Lipid changes in rat supraspinatus muscle 10 days after rotator cuff tear versus day 0

The supraspinatus tendon was torn on both shoulders of rats. Left supraspinatus muscle collected 10 days later was compared with muscle collected at the time of surgery, using reversed-phase LC-MS lipidomics in positive ion mode. After a rotator cuff tear, the detached muscle is unloaded and tends to atrophy and accumulate fat.

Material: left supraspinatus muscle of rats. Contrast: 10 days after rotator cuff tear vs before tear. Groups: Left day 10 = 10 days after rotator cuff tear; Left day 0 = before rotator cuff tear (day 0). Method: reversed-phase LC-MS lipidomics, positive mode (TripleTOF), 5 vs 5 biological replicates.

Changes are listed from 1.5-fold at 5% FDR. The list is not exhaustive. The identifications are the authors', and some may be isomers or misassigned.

Of 461 compounds compared, 51 were higher and 38 lower in “Left day 10” than in “Left day 0”.

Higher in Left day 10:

| Compound | Factor | Replicates agreeing |
| --- | --- | --- |
| TG 54:9 | 11x | 5/5 |
| TG 61:2 | 8.3x | 5/5 |
| TG 46:3 | 8.3x | 5/5 |
| TG 58:11 | 8x | 5/5 |
| TG 40:1 | 7.9x | 5/5 |
| TG 52:7 | 7.7x | 5/5 |
| TG 62:14 | 7.5x | 5/5 |
| TG 60:12 | 7.3x | 5/5 |
| TG 54:8 | 7.2x | 5/5 |
| TG 56:9 | 6.8x | 5/5 |
| TG 42:1 | 6.3x | 5/5 |
| TG 46:2 | 6.2x | 5/5 |
| TG 44:2 | 5.7x | 5/5 |
| TG 58:10 | 5.6x | 5/5 |
| TG 62:8 | 5.6x | 5/5 |
| TG 42:2 | 5.5x | 5/5 |
| TG 56:10 | 5.1x | 5/5 |
| TG 44:1 | 5.1x | 5/5 |
| TG 60:11 | 5.1x | 5/5 |
| TG 62:13 | 5x | 5/5 |
| TG 49:4 | 4.7x | 5/5 |
| TG 48:3 | 4.7x | 5/5 |
| TG 62:7 | 4.2x | 5/5 |
| CE 18:1 | 4.2x | 5/5 |
| TG 54:1 | 4.1x | 5/5 |
| TG 48:2 | 3.7x | 5/5 |
| TG 56:8 | 3.6x | 5/5 |
| TG 42:0 | 3.6x | 5/5 |
| TG 58:9 | 3.4x | 5/5 |
| PC 18:0 | 3.4x | 5/5 |
| TG 60:10 | 3.4x | 5/5 |
| CE 22:4 | 3.4x | 5/5 |
| TG 55:6 | 3.4x | 5/5 |
| TG 49:3 | 3x | 5/5 |
| TG 52:1 | 2.9x | 5/5 |
| TG 46:1 | 2.8x | 5/5 |
| TG 56:7 | 2.8x | 5/5 |
| TG 62:11 | 2.7x | 5/5 |
| TG 60:7 | 2.7x | 5/5 |
| TG 48:1 | 2.7x | 5/5 |
| TG 60:8 | 2.6x | 5/5 |
| TG 58:8 | 2.5x | 5/5 |
| TG 56:6 | 2.4x | 5/5 |
| TG 60:9 | 2.4x | 5/5 |
| TG 51:2 | 2.2x | 5/5 |
| TG 58:6 | 2.1x | 5/5 |
| TG 46:0 | 2x | 5/5 |
| TG 58:7 | 1.9x | 5/5 |
| PE P-36:5 | 1.7x | 5/5 |
| PE P-36:4 | 1.7x | 5/5 |
| TG 49:2 | 1.5x | 5/5 |

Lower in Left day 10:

| Compound | Factor | Replicates agreeing |
| --- | --- | --- |
| PC 44:6 | 3.9x | 5/5 |
| LPE 22:5 | 3.7x | 5/5 |
| MG 22:5 | 3.1x | 5/5 |
| PE 40:8 | 2.8x | 5/5 |
| DG 34:0 | 2.7x | 5/5 |
| PC 35:5 | 2.5x | 5/5 |
| DG 33:0 | 2.5x | 5/5 |
| DG 32:0 | 2.5x | 5/5 |
| PC 37:7 | 2.5x | 5/5 |
| PE 40:6 | 2.4x | 5/5 |
| PC 42:8 | 2.3x | 5/5 |
| PE 38:6 | 2.3x | 5/5 |
| LPE 22:6 | 2.3x | 5/5 |
| PE 38:2 | 2.2x | 5/5 |
| PE 40:5 | 2.1x | 5/5 |
| PE 38:5 | 2x | 5/5 |
| PC 40:8 | 2x | 5/5 |
| PC 39:5 | 2x | 5/5 |
| DG 40:5 | 2x | 5/5 |
| PE 39:6 | 2x | 5/5 |
| DG 35:1 | 1.9x | 5/5 |
| PE 38:1 | 1.9x | 5/5 |
| DG 36:1 | 1.9x | 5/5 |
| PE 41:6 | 1.9x | 5/5 |
| PC 37:4 | 1.8x | 5/5 |
| SM 36:1 | 1.8x | 5/5 |
| PC 39:6 | 1.8x | 5/5 |
| DG 36:4 | 1.7x | 5/5 |
| DG 40:6 | 1.7x | 5/5 |
| MG 18:1 | 1.7x | 5/5 |
| DG 32:1 | 1.7x | 5/5 |
| PC 40:5 | 1.6x | 5/5 |
| DG 34:2 | 1.6x | 5/5 |
| DG 38:5 | 1.6x | 5/5 |
| PE 36:3 | 1.6x | 5/5 |
| DG 40:4 | 1.6x | 5/5 |
| PE 34:2 | 1.6x | 5/5 |
| PE P-38:6 | 1.5x | 5/5 |

The rows that rise are almost all triacylglycerols, several of them 5- to 10-fold, which is an early sign of fat building up in or around the muscle fibres. The rows that fall are mainly phosphatidylcholines and phosphatidylethanolamines carrying highly unsaturated chains, for example PE 40:6, PE 38:6 and LPE 22:6, which are typical membrane lipids of muscle. Some of the triacylglycerol rise may come from adipose tissue within the dissected muscle, which is part of the fatty infiltration that follows a tear.